**APZ42_031761 – HEAT shock protein 75 kDa, Daphnia magna**

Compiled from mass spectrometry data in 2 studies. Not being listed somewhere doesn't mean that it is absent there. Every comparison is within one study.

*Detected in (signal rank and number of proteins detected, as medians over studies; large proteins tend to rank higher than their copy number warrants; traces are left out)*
whole organism — no. 420 of 2300 (1 study)
gut — no. 1300 of 5000 (1 study)
whole body — no. 1200 of 4400 (1 study)